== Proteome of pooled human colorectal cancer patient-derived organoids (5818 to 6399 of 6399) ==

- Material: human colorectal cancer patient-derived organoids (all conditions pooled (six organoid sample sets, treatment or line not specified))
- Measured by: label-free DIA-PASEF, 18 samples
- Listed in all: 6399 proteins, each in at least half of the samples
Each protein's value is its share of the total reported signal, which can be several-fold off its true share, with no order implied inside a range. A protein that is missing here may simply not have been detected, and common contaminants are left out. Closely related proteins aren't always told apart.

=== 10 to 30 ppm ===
gene,protein
ACTR3B,Actin-related protein 3B
ADGRF1,Adhesion G-protein coupled receptor F1
AGR3,Anterior gradient protein 3
AGTPBP1,Cytosolic carboxypeptidase 1
ALS2,Alsin
ALS2CL,ALS2 C-terminal-like protein
ANAPC11,Anaphase-promoting complex subunit 11
AP5S1,AP-5 complex subunit sigma-1
ARID3A,AT-rich interactive domain-containing protein 3A
ATAD5,ATPase family AAA domain-containing protein 5
ATP8A1,Phospholipid-transporting ATPase IA
BCL9L,B-cell CLL/lymphoma 9-like protein
BNIP2,BCL2/adenovirus E1B 19 kDa protein-interacting protein 2
BOD1,Biorientation of chromosomes in cell division protein 1
C1GALT1,Glycoprotein-N-acetylgalactosamine 3-beta-galactosyltransferase 1
C2orf69,Mitochondrial protein C2orf69
C5orf24,UPF0461 protein C5orf24
C6orf47,Uncharacterized protein C6orf47
CACUL1,CDK2-associated and cullin domain-containing protein 1
CAPN15,Calpain-15
CASKIN2,Caskin-2
CAV2,Caveolin-2
CAVIN1,Caveolae-associated protein 1
CBR3,Carbonyl reductase [NADPH] 3
CBS,Cystathionine beta-synthase
CCNC,Cyclin-C
CCND1,G1/S-specific cyclin-D1
CCPG1,Cell cycle progression protein 1
CD14,Monocyte differentiation antigen CD14
CDC45,Cell division control protein 45 homolog
CDCA5,Sororin
CDK17,Cyclin-dependent kinase 17
CEP170,Centrosomal protein of 170 kDa
CGAS,Cyclic GMP-AMP synthase
CHKA,Choline kinase alpha
CIAO2A,Cytosolic iron-sulfur assembly component 2A
CLCN7,H(+)/Cl(-) exchange transporter 7
CUEDC2,CUE domain-containing protein 2
CWF19L2,CWF19-like protein 2
CYP27A1,"Sterol 26-hydroxylase, mitochondrial"
DDHD1,Phospholipase DDHD1
DEGS1,Sphingolipid delta(4)-desaturase DES1
DENND1A,DENN domain-containing protein 1A
DGKQ,Diacylglycerol kinase theta
DHRS13,Dehydrogenase/reductase SDR family member 13
DHRS2,"Dehydrogenase/reductase SDR family member 2, mitochondrial"
DHX40,Probable ATP-dependent RNA helicase DHX40
DIP2A,Disco-interacting protein 2 homolog A
DMXL2,DmX-like protein 2
DNM1,Dynamin-1
DOLPP1,Dolichyldiphosphatase 1
DRAM2,DNA damage-regulated autophagy modulator protein 2
DTNB,Dystrobrevin beta
ENTPD5,Nucleoside diphosphate phosphatase ENTPD5
EPHA7,Ephrin type-A receptor 7
EXPH5,Exophilin-5
FAM83G,Protein FAM83G
FANCA,Fanconi anemia group A protein
FBXL15,F-box/LRR-repeat protein 15
FEM1B,Protein fem-1 homolog B
FLRT3,Leucine-rich repeat transmembrane protein FLRT3
FOXK2,Forkhead box protein K2
GPAM,"Glycerol-3-phosphate acyltransferase 1, mitochondrial"
GPR108,Protein GPR108
GTF2IRD1,General transcription factor II-I repeat domain-containing protein 1
GULP1,PTB domain-containing engulfment adapter protein 1
HDAC10,Polyamine deacetylase HDAC10
HEPH,Hephaestin
HERC1,Probable E3 ubiquitin-protein ligase HERC1
HERPUD1,Homocysteine-responsive endoplasmic reticulum-resident ubiquitin-like domain member 1 protein
HIF1AN,Hypoxia-inducible factor 1-alpha inhibitor
HOXB8,Homeobox protein Hox-B8
HYKK,Hydroxylysine kinase
ICA1,Islet cell autoantigen 1
IFT122,Intraflagellar transport protein 122 homolog
IFT56,Intraflagellar transport protein 56
IGFBP4,Insulin-like growth factor-binding protein 4
IGSF3,Immunoglobulin superfamily member 3
INCENP,Inner centromere protein
INPP5A,Inositol polyphosphate-5-phosphatase A
IRS1,Insulin receptor substrate 1
KANK2,KN motif and ankyrin repeat domain-containing protein 2
KDM4B,Lysine-specific demethylase 4B
KRIT1,Krev interaction trapped protein 1
KRTCAP2,Dolichyl-diphosphooligosaccharide--protein glycosyltransferase subunit KCP2
L1CAM,Neural cell adhesion molecule L1
LGALS9,Galectin-9
LIN9,Protein lin-9 homolog
LIPH,Lipase member H
LOXL3,Lysyl oxidase homolog 3
LRRC14,Leucine-rich repeat-containing protein 14
MAP4K5,Mitogen-activated protein kinase kinase kinase kinase 5
MED21,Mediator of RNA polymerase II transcription subunit 21
METTL2B,tRNA N(3)-cytidine methyltransferase METTL2B
MGA,MAX gene-associated protein
MGRN1,E3 ubiquitin-protein ligase MGRN1
MIB1,E3 ubiquitin-protein ligase MIB1
MIB2,E3 ubiquitin-protein ligase MIB2
MIDEAS,Mitotic deacetylase-associated SANT domain protein
MITD1,MIT domain-containing protein 1
MMS22L,Protein MMS22-like
MOCOS,Molybdenum cofactor sulfurase
MSLN,Mesothelin
MX1,Interferon-induced GTP-binding protein Mx1
MYO5A,Unconventional myosin-Va
NDUFAF3,NADH dehydrogenase [ubiquinone] 1 alpha subcomplex assembly factor 3
NFATC2,"Nuclear factor of activated T-cells, cytoplasmic 2"
NHS,Actin remodeling regulator NHS
NOL7,U3 small nucleolar RNA-associated protein NOL7
NR2F6,Nuclear receptor subfamily 2 group F member 6
NSD2,Histone-lysine N-methyltransferase NSD2
NUFIP1,FMR1-interacting protein NUFIP1
ODF2,Outer dense fiber protein 2
OTUB2,Ubiquitin thioesterase OTUB2
OTUD7B,OTU domain-containing protein 7B
PANK2,"Pantothenate kinase 2, mitochondrial"
PDCD7,Programmed cell death protein 7
PDLIM2,PDZ and LIM domain protein 2
PHACTR4,Phosphatase and actin regulator 4
PHF20,PHD finger protein 20
PIP5K1A,Phosphatidylinositol 4-phosphate 5-kinase type-1 alpha
PITPNM1,Membrane-associated phosphatidylinositol transfer protein 1
PLCG2,"1-phosphatidylinositol 4,5-bisphosphate phosphodiesterase gamma-2"
PLXNB1,Plexin-B1
PMS1,PMS1 protein homolog 1
PMS2,Mismatch repair endonuclease PMS2
PRDM10,PR domain zinc finger protein 10
PRKAB2,5'-AMP-activated protein kinase subunit beta-2
PRRC2B,Protein PRRC2B
PTPRD,Receptor-type tyrosine-protein phosphatase delta
RAB12,Ras-related protein Rab-12
RAD18,E3 ubiquitin-protein ligase RAD18
RAD54B,DNA repair and recombination protein RAD54B
RAD54L2,Helicase ARIP4
RAI14,Ankycorbin
RANGRF,Ran guanine nucleotide release factor
RASSF6,Ras association domain-containing protein 6
RBBP8NL,RBBP8 N-terminal-like protein
RBM34,RNA-binding protein 34
RBPJ,Recombining binding protein suppressor of hairless
RELL1,RELT-like protein 1
REPS2,RalBP1-associated Eps domain-containing protein 2
RMI1,RecQ-mediated genome instability protein 1
RNASEH1,Ribonuclease H1
RPS6KA5,Ribosomal protein S6 kinase alpha-5
RSPO1,R-spondin-1
RTTN,Rotatin
SCAP,Sterol regulatory element-binding protein cleavage-activating protein
SEMA4D,Semaphorin-4D
SERPINE2,Glia-derived nexin
SGSM3,Small G protein signaling modulator 3
SH3YL1,SH3 domain-containing YSC84-like protein 1
SHANK2,SH3 and multiple ankyrin repeat domains protein 2
SIRT7,NAD-dependent protein deacetylase sirtuin-7
SKA1,SKA complex subunit 1
SKP2,S-phase kinase-associated protein 2
SLC17A5,Sialin
SLC25A25,Mitochondrial adenyl nucleotide antiporter SLC25A25
SLC25A32,Solute carrier family 25 member 32
SLC27A3,Long-chain fatty acid transport protein 3
SLC2A14/SLC2A3,"Solute carrier family 2, facilitated glucose transporter member 14"
SMUG1,Single-strand selective monofunctional uracil DNA glycosylase
SNX33,Sorting nexin-33
SOD3,Extracellular superoxide dismutase [Cu-Zn]
SPEN,Msx2-interacting protein
SRFBP1,Serum response factor-binding protein 1
ST6GALNAC1,"Alpha-N-acetylgalactosaminide alpha-2,6-sialyltransferase 1"
STON2,Stonin-2
STXBP5,Syntaxin-binding protein 5
SYNE3,Nesprin-3
TAB2,TGF-beta-activated kinase 1 and MAP3K7-binding protein 2
TADA3,Transcriptional adapter 3
TATDN3,Deoxyribonuclease TATDN3
TBC1D14,TBC1 domain family member 14
TBL1X,F-box-like/WD repeat-containing protein TBL1X
TCF3,Transcription factor E2-alpha
TCIRG1,V-type proton ATPase 116 kDa subunit a 3
TEPSIN,AP-4 complex accessory subunit Tepsin
TGFBR3,Transforming growth factor beta receptor type 3
TGFBRAP1,Transforming growth factor-beta receptor-associated protein 1
TIMP3,Metalloproteinase inhibitor 3
TMEM141,Transmembrane protein 141
TMEM192,Transmembrane protein 192
TOMM7,Mitochondrial import receptor subunit TOM7 homolog
TREX1,Three-prime repair exonuclease 1
TRMT2B,tRNA (uracil-5-)-methyltransferase homolog B
TRPT1,tRNA 2'-phosphotransferase 1
TTK,Dual specificity protein kinase TTK
UBA7,Ubiquitin-like modifier-activating enzyme 7
WASHC3,WASH complex subunit 3
XRCC3,DNA repair protein XRCC3
ZC3H12A,Endoribonuclease ZC3H12A
ZFP64,Zinc finger protein 64
ZFPM1,Zinc finger protein ZFPM1
ZFYVE27,Protrudin
ZNF106,Zinc finger protein 106
ZNF195,Zinc finger protein 195
ZNF292,Zinc finger protein 292
ZNF330,Zinc finger protein 330
ZNF512,Zinc finger protein 512
ZNF581,Zinc finger protein 581
ZNF737,Zinc finger protein 737
ZNF768,Zinc finger protein 768

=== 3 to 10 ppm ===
gene,protein name
A1CF,APOBEC1 complementation factor
AASS,"Alpha-aminoadipic semialdehyde synthase, mitochondrial"
ABL2,Tyrosine-protein kinase ABL2
ACE,Angiotensin-converting enzyme
ADARB1,Double-stranded RNA-specific editase 1
ADCY3,Adenylate cyclase type 3
ADGRG6,Adhesion G-protein coupled receptor G6
AHCYL2,Adenosylhomocysteinase 3
AKAP11,A-kinase anchor protein 11
AKR1C4,Aldo-keto reductase family 1 member C4
ALAS1,"5-aminolevulinate synthase, non-specific, mitochondrial"
ALDH3B1,Aldehyde dehydrogenase family 3 member B1
ALOX5,Polyunsaturated fatty acid 5-lipoxygenase
AMPD3,AMP deaminase 3
AMT,"Aminomethyltransferase, mitochondrial"
ANKRD10,Ankyrin repeat domain-containing protein 10
ANKRD40,Ankyrin repeat domain-containing protein 40
ANXA9,Annexin A9
APOE,Apolipoprotein E
APOL2,Apolipoprotein L2
ARAP3,"Arf-GAP with Rho-GAP domain, ANK repeat and PH domain-containing protein 3"
ARHGAP10,Rho GTPase-activating protein 10
ARHGAP23,Rho GTPase-activating protein 23
ARHGEF38,Rho guanine nucleotide exchange factor 38
ARHGEF40,Rho guanine nucleotide exchange factor 40
ARL15,ADP-ribosylation factor-like protein 15
ARL6,ADP-ribosylation factor-like protein 6
ARMC9,LisH domain-containing protein ARMC9
ARSK,Arylsulfatase K
ASH1L,Histone-lysine N-methyltransferase ASH1L
ASPM,Abnormal spindle-like microcephaly-associated protein
ATF7IP,Activating transcription factor 7-interacting protein 1
ATG2B,Autophagy-related protein 2 homolog B
ATG4A,Cysteine protease ATG4A
ATP10B,Phospholipid-transporting ATPase VB
ATP13A2,Polyamine-transporting ATPase 13A2
ATP7A,Copper-transporting ATPase 1
ATP7B,Copper-transporting ATPase 2
ATXN7,Ataxin-7
AUTS2,Autism susceptibility gene 2 protein
BARD1,BRCA1-associated RING domain protein 1
BIRC5,Baculoviral IAP repeat-containing protein 5
BRF1,Transcription factor IIIB 90 kDa subunit
BRPF1,Peregrin
BUB1,Mitotic checkpoint serine/threonine-protein kinase BUB1
C6orf136,Uncharacterized protein C6orf136
CABIN1,Calcineurin-binding protein cabin-1
CADPS2,Calcium-dependent secretion activator 2
CALCOCO1,Calcium-binding and coiled-coil domain-containing protein 1
CAMK1,Calcium/calmodulin-dependent protein kinase type 1
CAMKMT,Calmodulin-lysine N-methyltransferase
CAMSAP1,Calmodulin-regulated spectrin-associated protein 1
CAVIN2,Caveolae-associated protein 2
CCDC88A,Girdin
CCDC88C,Protein Daple
CCDC91,Coiled-coil domain-containing protein 91
CCL15,C-C motif chemokine 15
CCP110,Centriolar coiled-coil protein of 110 kDa
CCSER2,Serine-rich coiled-coil domain-containing protein 2
CDC42EP1,Cdc42 effector protein 1
CDC42EP3,Cdc42 effector protein 3
CDK8,Cyclin-dependent kinase 8
CDYL,Chromodomain Y-like protein
CELF2,CUGBP Elav-like family member 2
CENPC,Centromere protein C
CENPO,Centromere protein O
CEP192,Centrosomal protein of 192 kDa
CEP250,Centrosome-associated protein CEP250
CEP350,Centrosome-associated protein 350
CEP55,Centrosomal protein of 55 kDa
CES2,Cocaine esterase
CFAP298,Cilia- and flagella-associated protein 298
CFAP97,Cilia- and flagella-associated protein 97
CFI,Complement factor I
CGREF1,Cell growth regulator with EF hand domain protein 1
CHD8,Chromodomain-helicase-DNA-binding protein 8
CHM,Rab proteins geranylgeranyltransferase component A 1
CHN2,Beta-chimaerin
CHST14,Carbohydrate sulfotransferase 14
CIZ1,Cip1-interacting zinc finger protein
CLCN6,H(+)/Cl(-) exchange transporter 6
CMC1,COX assembly mitochondrial protein homolog
CMIP,C-Maf-inducing protein
CNK3/IPCEF1/CNKSR3,CNK3/IPCEF1 fusion protein
COL4A3,Collagen alpha-3(IV) chain
CUTC,Copper homeostasis protein cutC homolog
CYB5R4,Cytochrome b5 reductase 4
CYP2U1,Cytochrome P450 2U1
CYP2W1,Cytochrome P450 2W1
DCAF16,DDB1- and CUL4-associated factor 16
DDX60,Probable ATP-dependent RNA helicase DDX60
DEGS2,Sphingolipid delta(4)-desaturase/C4-monooxygenase DES2
DENND3,DENN domain-containing protein 3
DENND4B,DENN domain-containing protein 4B
DHX34,Probable ATP-dependent RNA helicase DHX34
DNAJB2,DnaJ homolog subfamily B member 2
DNAJC17,DnaJ homolog subfamily C member 17
DNAJC25,DnaJ homolog subfamily C member 25
DRAP1,Dr1-associated corepressor
DTWD2,tRNA-uridine aminocarboxypropyltransferase 2
DUSP11,RNA/RNP complex-1-interacting phosphatase
DUSP6,Dual specificity protein phosphatase 6
ECD,Protein ecdysoneless homolog
EDEM2,ER degradation-enhancing alpha-mannosidase-like protein 2
EHBP1L1,EH domain-binding protein 1-like protein 1
EIF4EBP1,Eukaryotic translation initiation factor 4E-binding protein 1
ELF2,ETS-related transcription factor Elf-2
ENC1,Ectoderm-neural cortex protein 1
EOLA1/EOLA2,Protein EOLA1
EPM2AIP1,EPM2A-interacting protein 1
ERC1,ELKS/Rab6-interacting/CAST family member 1
ERF,ETS domain-containing transcription factor ERF
ERICH5,Glutamate-rich protein 5
ESPN,Espin
EXT1,Exostosin-1
EXTL2,Exostosin-like 2
FAM43A,Protein FAM43A
FAM83F,Protein FAM83F
FAM8A1,Protein FAM8A1
FASTK,Fas-activated serine/threonine kinase
FBH1,F-box DNA helicase 1
FBRS,Probable fibrosin-1
FBXO11,F-box only protein 11
FBXO3,F-box only protein 3
FBXO33,F-box only protein 33
FBXW11,F-box/WD repeat-containing protein 11
FGFR4,Fibroblast growth factor receptor 4
FHIP1A,FHF complex subunit HOOK-interacting protein 1A
FHL3,Four and a half LIM domains protein 3
FIG4,Polyphosphoinositide phosphatase
FIGNL1,Fidgetin-like protein 1
FILIP1L,Filamin A-interacting protein 1-like
FLCN,Folliculin
FRMD6,FERM domain-containing protein 6
FUNDC2,FUN14 domain-containing protein 2
GABPB1,GA-binding protein subunit beta-1
GATC,"Glutamyl-tRNA(Gln) amidotransferase subunit C, mitochondrial"
GLYCTK,Glycerate kinase
GNPDA2,Glucosamine-6-phosphate deaminase 2
GNPTAB,N-acetylglucosamine-1-phosphotransferase subunits alpha/beta
GPATCH2,G patch domain-containing protein 2
GPSM2,G-protein-signaling modulator 2
GRK6,G protein-coupled receptor kinase 6
GSDMD,Gasdermin-D
GSKIP,GSK3B-interacting protein
HDAC7,Histone deacetylase 7
HEXD,Hexosaminidase D
HFE,Hereditary hemochromatosis protein
HJURP,Holliday junction recognition protein
HMOX1,Heme oxygenase 1
HNF1A,Hepatocyte nuclear factor 1-alpha
HOXB9,Homeobox protein Hox-B9
HPSE,Heparanase
HSD17B2,17-beta-hydroxysteroid dehydrogenase type 2
HYCC2,Hyccin 2
ICE2,Little elongation complex subunit 2
IFT172,Intraflagellar transport protein 172 homolog
IGFBP3,Insulin-like growth factor-binding protein 3
ILDR1,Immunoglobulin-like domain-containing receptor 1
IMPA2,Inositol monophosphatase 2
IPO13,Importin-13
IQCB1,IQ calmodulin-binding motif-containing protein 1
ISG20,Interferon-stimulated gene 20 kDa protein
JADE3,Protein Jade-3
KCNQ1,Potassium voltage-gated channel subfamily KQT member 1
KDM1B,Lysine-specific histone demethylase 2
KDM2B,Lysine-specific demethylase 2B
KIF13A,Kinesin-like protein KIF13A
KIF20B,Kinesin-like protein KIF20B
KIF21B,Kinesin-like protein KIF21B
KLF13,Krueppel-like factor 13
KLHL9,Kelch-like protein 9
KMT2C,Histone-lysine N-methyltransferase 2C
KNL1,Outer kinetochore KNL1 complex subunit KNL1
KREMEN1,Kremen protein 1
L3MBTL3,Lethal(3)malignant brain tumor-like protein 3
LPIN2,Phosphatidate phosphatase LPIN2
LPXN,Leupaxin
LRP5,Low-density lipoprotein receptor-related protein 5
LXN,Latexin
MAD2L1BP,MAD2L1-binding protein
MAGEA3,Melanoma-associated antigen 3
MAGED1,Melanoma-associated antigen D1
MAP2,Microtubule-associated protein 2
MAPKAPK5,MAP kinase-activated protein kinase 5
MAPT,Microtubule-associated protein tau
MDK,Midkine
MED17,Mediator of RNA polymerase II transcription subunit 17
MEF2D,Myocyte-specific enhancer factor 2D
MGAM2,Probable maltase-glucoamylase 2
MGAT4A,"Alpha-1,3-mannosyl-glycoprotein 4-beta-N-acetylglucosaminyltransferase A"
MIS18BP1,Mis18-binding protein 1
MLXIP,MLX-interacting protein
MLXIPL,Carbohydrate-responsive element-binding protein
MPV17,Mitochondrial inner membrane protein Mpv17
MSX2,Homeobox protein MSX-2
MTMR3,"Phosphatidylinositol-3,5-bisphosphate 3-phosphatase MTMR3"
MYADM,Myeloid-associated differentiation marker
NAA30,N-alpha-acetyltransferase 30
NAALADL2,Inactive N-acetylated-alpha-linked acidic dipeptidase-like protein 2
NAB2,NGFI-A-binding protein 2
NCOA6,Nuclear receptor coactivator 6
NEK6,Serine/threonine-protein kinase Nek6
NEU3,Sialidase-3
NFIC,Nuclear factor 1 C-type
NGRN,Neugrin
NME4,"Nucleoside diphosphate kinase, mitochondrial"
NOL3,Nucleolar protein 3
NOTCH3,Neurogenic locus notch homolog protein 3
NOXO1,NADPH oxidase organizer 1
NRDE2,Nuclear exosome regulator NRDE2
NUF2,Kinetochore protein Nuf2
ORC1,Origin recognition complex subunit 1
P2RX4,P2X purinoceptor 4
PABIR1,PPP2R1A-PPP2R2A-interacting phosphatase regulator 1
PALLD,Palladin
PALM2AKAP2,PALM2-AKAP2 fusion protein
PANK3,Pantothenate kinase 3
PCGF3,Polycomb group RING finger protein 3
PCGF6,Polycomb group RING finger protein 6
PCSK5,Proprotein convertase subtilisin/kexin type 5
PEX6,Peroxisomal ATPase PEX6
PGAP4,GPI-N-acetylgalactosamine transferase PGAP4
PHACTR2,Phosphatase and actin regulator 2
PHLDB3,Pleckstrin homology-like domain family B member 3
PIBF1,Progesterone-induced-blocking factor 1
PIGG,"GPI ethanolamine phosphate transferase 2, catalytic subunit"
PIP5K1C,Phosphatidylinositol 4-phosphate 5-kinase type-1 gamma
PLEKHG4,Puratrophin-1
PLXNA2,Plexin-A2
PODXL,Podocalyxin
POGK,Pogo transposable element with KRAB domain
PRUNE2,Protein prune homolog 2
PSD4,PH and SEC7 domain-containing protein 4
PSME3IP1,PSME3-interacting protein
PTPN13,Tyrosine-protein phosphatase non-receptor type 13
PTPN14,Tyrosine-protein phosphatase non-receptor type 14
PTPN9,Tyrosine-protein phosphatase non-receptor type 9
PUS10,tRNA pseudouridine synthase Pus10
PUS7L,Pseudouridylate synthase PUS7L
PXK,PX domain-containing protein kinase-like protein
RAB11FIP5,Rab11 family-interacting protein 5
RAB19,Ras-related protein Rab-19
RAB23,Ras-related protein Rab-23
RARRES1,Retinoic acid receptor responder protein 1
RASSF7,Ras association domain-containing protein 7
RCHY1,RING finger and CHY zinc finger domain-containing protein 1
RCN3,Reticulocalbin-3
RECQL4,ATP-dependent DNA helicase Q4
RGL2,Ral guanine nucleotide dissociation stimulator-like 2
RGL3,Ral guanine nucleotide dissociation stimulator-like 3
RGS3,Regulator of G-protein signaling 3
RINL,Ras and Rab interactor-like protein
RIPK4,Receptor-interacting serine/threonine-protein kinase 4
RNF10,E3 ubiquitin-protein ligase RNF10
RNF126,E3 ubiquitin-protein ligase RNF126
RSPRY1,RING finger and SPRY domain-containing protein 1
RUBCNL,Protein associated with UVRAG as autophagy enhancer
RWDD2B,RWD domain-containing protein 2B
SBF2,Myotubularin-related protein 13
SCML2,Sex comb on midleg-like protein 2
SCO2,"Protein SCO2 homolog, mitochondrial"
SDCBP2,Syntenin-2
SETDB1,Histone-lysine N-methyltransferase SETDB1
SFT2D3,Vesicle transport protein SFT2C
SH3RF1,E3 ubiquitin-protein ligase SH3RF1
SH3RF2,E3 ubiquitin-protein ligase SH3RF2
SHROOM1,Protein Shroom1
SIKE1,Suppressor of IKBKE 1
SKI,Ski oncogene
SLC11A2,Natural resistance-associated macrophage protein 2
SLC12A6,Solute carrier family 12 member 6
SLC29A1,Equilibrative nucleoside transporter 1
SLC39A14,Metal cation symporter ZIP14
SLC44A4,Choline transporter-like protein 4
SLU7,Pre-mRNA-splicing factor SLU7
SMARCA1,SWI/SNF-related matrix-associated actin-dependent regulator of chromatin subfamily A member 1
SMCR8,Guanine nucleotide exchange protein SMCR8
SMG6,Telomerase-binding protein EST1A
SMPDL3A,Cyclic GMP-AMP phosphodiesterase SMPDL3A
SNAP47,Synaptosomal-associated protein 47
SNX21,Sorting nexin-21
SPRY1,Protein sprouty homolog 1
SPRY4,Protein sprouty homolog 4
SREBF2,Sterol regulatory element-binding protein 2
ST3GAL1,"CMP-N-acetylneuraminate-beta-galactosamide-alpha-2,3-sialyltransferase 1"
STAMBPL1,AMSH-like protease
STARD13,StAR-related lipid transfer protein 13
STC2,Stanniocalcin-2
STEAP1,STEAP1 protein
STEAP2,Metalloreductase STEAP2
SULF2,Extracellular sulfatase Sulf-2
SULT1A2,Sulfotransferase 1A2
SYT7,Synaptotagmin-7
TADA1,Transcriptional adapter 1
TAP1,Antigen peptide transporter 1
TAPT1,Transmembrane anterior posterior transformation protein 1 homolog
TARS3,"Threonine--tRNA ligase 2, cytoplasmic"
TBC1D22B,TBC1 domain family member 22B
TBC1D25,TBC1 domain family member 25
TBCK,TBC domain-containing protein kinase-like protein
TCEAL3,Transcription elongation factor A protein-like 3
TCF12,Transcription factor 12
TDRKH,Tudor and KH domain-containing protein
TGFA,Protransforming growth factor alpha
TGFB2,Transforming growth factor beta-2 proprotein
TIMM10B,Mitochondrial import inner membrane translocase subunit Tim10 B
TLCD1,TLC domain-containing protein 1
TMC5,Transmembrane channel-like protein 5
TMEM62,Transmembrane protein 62
TMUB2,Transmembrane and ubiquitin-like domain-containing protein 2
TNKS,Poly [ADP-ribose] polymerase tankyrase-1
TNRC18,Trinucleotide repeat-containing gene 18 protein
TOPBP1,DNA topoisomerase 2-binding protein 1
TOX4,TOX high mobility group box family member 4
TPCN1,Two pore channel protein 1
TRIM31,E3 ubiquitin-protein ligase TRIM31
TRPM7,Transient receptor potential cation channel subfamily M member 7
TRUB2,"Pseudouridylate synthase TRUB2, mitochondrial"
TTC5,Tetratricopeptide repeat protein 5
TTC7A,Tetratricopeptide repeat protein 7A
TTL,Tubulin--tyrosine ligase
TUT1,Speckle targeted PIP5K1A-regulated poly(A) polymerase
TYSND1,Peroxisomal leader peptide-processing protease
UAP1L1,UDP-N-acetylhexosamine pyrophosphorylase-like protein 1
UBE2E3,Ubiquitin-conjugating enzyme E2 E3
UBL7,Ubiquitin-like protein 7
UBOX5,RING finger protein 37
UGCG,Ceramide glucosyltransferase
UGT1A8,UDP-glucuronosyltransferase 1A8
UNK,RING finger protein unkempt homolog
UPF3A,Regulator of nonsense transcripts 3A
USP30,Ubiquitin carboxyl-terminal hydrolase 30
USP32,Ubiquitin carboxyl-terminal hydrolase 32
USP38,Ubiquitin carboxyl-terminal hydrolase 38
VPS13B,Intermembrane lipid transfer protein VPS13B
VPS13D,Intermembrane lipid transfer protein VPS13D
WDCP,WD repeat and coiled-coil-containing protein
WDFY3,WD repeat and FYVE domain-containing protein 3
WDR19,WD repeat-containing protein 19
WDR76,WD repeat-containing protein 76
WDR81,WD repeat-containing protein 81
WDR83,WD repeat domain-containing protein 83
WFDC2,WAP four-disulfide core domain protein 2
XPA,DNA repair protein complementing XP-A cells
XYLT2,Xylosyltransferase 2
YIPF5,Protein YIPF5
ZFYVE19,Abscission/NoCut checkpoint regulator
ZNF250,Zinc finger protein 250
ZNF3,Zinc finger protein 3
ZNF346,Zinc finger protein 346
ZNF654,Zinc finger protein 654
ZNF668,Zinc finger protein 668
ZNF691,Zinc finger protein 691

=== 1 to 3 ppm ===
gene,protein name
ASB4,Ankyrin repeat and SOCS box protein 4
BCL9,B-cell CLL/lymphoma 9 protein
CAVIN3,Caveolae-associated protein 3
CBX2,Chromobox protein homolog 2
CDC42EP2,Cdc42 effector protein 2
CDK5RAP2,CDK5 regulatory subunit-associated protein 2
CFB,Complement factor B
ESCO2,N-acetyltransferase ESCO2
FAM117B,Protein FAM117B
GEMIN2,Gem-associated protein 2
GPSM1,G-protein-signaling modulator 1
KANSL2,KAT8 regulatory NSL complex subunit 2
MFAP2,Microfibrillar-associated protein 2
MROH6,Maestro heat-like repeat-containing protein family member 6
MUC1,Mucin-1
NSMF,NMDA receptor synaptonuclear signaling and neuronal migration factor
PLAT,Tissue-type plasminogen activator
ROR2,Tyrosine-protein kinase transmembrane receptor ROR2
SEMA3B,Semaphorin-3B
SEMA4C,Semaphorin-4C
SYNJ1,Synaptojanin-1
TRIM37,E3 ubiquitin-protein ligase TRIM37
WWC1,Protein KIBRA
ZNF358,Zinc finger protein 358
ZNF48,Zinc finger protein 48